# Aedes aegypti 5564314 (Uncharacterized protein)

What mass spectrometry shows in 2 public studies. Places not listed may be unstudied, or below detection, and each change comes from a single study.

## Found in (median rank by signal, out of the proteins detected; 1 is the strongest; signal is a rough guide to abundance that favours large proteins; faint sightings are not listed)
  Aag-2 cells; #430 of 1400 (1 study)
  Aag-2 cells (Aedes aegypti with Chikungunya virus); #430 of 1300 (1 study)
  midgut; #730 of 2900 (1 study)